## CMTM7, CKLF-like MARVEL transmembrane domain-containing protein 7 in Homo sapiens

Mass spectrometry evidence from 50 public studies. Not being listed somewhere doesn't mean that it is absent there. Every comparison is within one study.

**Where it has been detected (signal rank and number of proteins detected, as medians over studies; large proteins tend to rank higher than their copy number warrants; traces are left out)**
• PSN1 cells [rank 1900 of 8900 (1 study)]
• thoracic aorta [rank 2500 of 6800 (1 study)]
• HCT116 cells [rank 2800 of 7200 (5 studies, 290 to 5400)]
• macrophages [rank 2200 of 3900 (1 study)]
• monocyte-derived macrophages [rank 2600 of 5100 (2 studies, 1300 to 3900)]
• PANC-1 cells [rank 3200 of 7200 (2 studies, 2700 to 3800)]
• lung adenocarcinoma cells [rank 3300 of 7100 (2 studies)]
• microglia [rank 3400 of 7200 (1 study)]
• Huh7 cells [rank 3900 of 9000 (2 studies, 2900 to 5000)]
• MDA-MB-231 cells [rank 3700 of 5900 (4 studies, 2300 to 4500)]
• AML cells [rank 3900 of 6000 (1 study)]
• HepG2 cells [rank 4600 of 8000 (4 studies, 3600 to 6600)]
• K562 cells [rank 4700 of 8100 (2 studies, 3900 to 5500)]
• KYSE-270 cells [rank 5000 of 8300 (1 study)]

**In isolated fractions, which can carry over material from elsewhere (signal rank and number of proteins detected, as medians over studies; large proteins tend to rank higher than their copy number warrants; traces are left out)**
• MDA-MB-231 cells, membranes [rank 290 of 4300 (1 study)]
• ARPE-19 cells, extracellular vesicles [rank 250 of 1700 (1 study)]
• ARPE-19 cells, late endosomes [rank 330 of 2400 (1 study)]
• ARPE-19 cells, early endosomes [rank 470 of 2600 (1 study)]
• SH-SY5Y cells, plasma membrane [rank 830 of 4600 (1 study)]
• IMR-5 cells, plasma membrane [rank 860 of 4500 (1 study)]
• Kelly cells, plasma membrane [rank 830 of 3400 (1 study)]
• NB-EBC1 cells, plasma membrane [rank 1300 of 5000 (1 study)]

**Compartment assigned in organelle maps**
• ribosome (UniProt gives membrane) [SGBS adipocytes]
• plasma membrane [A549 cells]

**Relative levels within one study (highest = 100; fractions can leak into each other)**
• thyroid cancer cells 100, skin cancer cell lines 97, soft tissue cancer cell lines 87, endometrium cancer cell lines 73, down to bone cancer cell lines 18
• SH-4 cells 100, SK-MEL-1 cells 94, A375 cells 49, SK-MEL-3 cells 18, down to RPMI-7951 cells 12
• COG-LL-394h cells 100, COG-LL-355h cells 91, Kasumi-2 cells 90, 380 cells 90, down to RPMI-8402 cells 28
• SNU-387 cells 100, HuH-6 cells 16, Huh7 cells 11, HepG2 cells 8, down to HLE cells 2
• SNU-387 cells 100, Huh-6 cells 17, PH5CM-LTb1 cells 14, PH5CH-LTm cells 12, down to HLE cells 2
• fractions of neural stem cells: nucleus 100, whole 62, cytosol 46
• NOMO-1 cells 100, K562 cells 54, MOLM-16 cells 14

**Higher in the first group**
• rosiglitazone vs solvent control — adipocytes differentiated in culture from stromal vascular fraction cells of human subcutaneous adipose tissue — 2.2-fold (n=7)
• day 1 vs day 0 of neuronal differentiation — H9 human embryonic stem cells differentiating into induced neurons by NGN2 induction — 3.3-fold (n=2)
• day 2 vs day 0 of neuronal differentiation — H9 human embryonic stem cells differentiating into induced neurons by NGN2 induction — 8.3-fold (n=2)
• day 4 vs day 0 of neuronal differentiation — H9 human embryonic stem cells differentiating into induced neurons by NGN2 induction — 12-fold (n=2)
• day 6 vs day 0 of neuronal differentiation — H9 human embryonic stem cells differentiating into induced neurons by NGN2 induction — 7.7-fold (n=2); this study has 3 more such comparisons
• iPSC 201B7 vs parental dermal fibroblasts — human induced pluripotent stem cells 201B7 vs human dermal fibroblasts HDF1388 in culture — quantified only in iPSC (n=3)
• large cell neuroendocrine carcinoma vs adenocarcinoma — early-stage non-small cell lung cancer tumours — 1.3-fold (n=10)
• palbociclib (7 days) vs DMSO, in serum-containing medium — human MDA-MB-231 breast cancer cells — 1.6-fold (n=2)
• palbociclib (7 days) vs DMSO, serum-free medium for the last 24 h — human MDA-MB-231 breast cancer cells — 1.5-fold (n=3)
• PRLX-93936 (500 nM, 10 h) vs DMSO — human PANC-1 pancreatic cancer cells — 2-fold (n=3)

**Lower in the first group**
• term vs second trimester gestation — extracellular vesicles isolated from human amniotic fluid — 6-fold (n=6)
• radioresistant vs parental (radiosensitive) — human MDA-MB-231 triple-negative breast cancer cells — 8.8-fold (n=3)
• day 3 vs day 0 of neuronal induction, 2D culture — human ReNcell neural stem cells differentiated into neurons — 3.4-fold (n=2)
• day 8 vs day 0 of neuronal induction, 2D culture — human ReNcell neural stem cells differentiated into neurons — 4-fold (n=2)
• day 18 vs day 0 of neuronal induction, 2D culture — human ReNcell neural stem cells differentiated into neurons — 3.5-fold (n=2)

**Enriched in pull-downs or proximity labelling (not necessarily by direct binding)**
• StcE E447D pull-down vs unenriched lysate — StcE E447D mucin pull-downs from human Capan-2 pancreatic cancer cell lysate vs human Capan-2 pancreatic cancer cell lysate — 46-fold (n=3)
• with hydroxylamine vs without hydroxylamine — acyl-biotin exchange pull-downs from human HEK293T cells — quantified only in with hydroxylamine (n=2)

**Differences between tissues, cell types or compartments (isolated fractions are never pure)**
• cultured fibroblasts vs cultured keratinocytes — Homo sapiens — 11-fold lower (n=5)
• nucleus vs whole cell input — human neural stem cells — 1.6-fold higher (n=4)
• nucleus vs cytosol — human neural stem cells — 2.2-fold higher (n=4)

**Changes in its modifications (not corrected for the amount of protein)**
• S2 phosphorylation (Q96FZ5): HBSS starvation (1 h) vs fed DMEM — human A549 cells — 2.4-fold higher (n=6)
• S2 phosphorylation (Q96FZ5): cisplatin for 24 h vs untreated, V5-CT45 cells — human OVCAR5 ovarian cancer cells — 2.7-fold lower (n=4)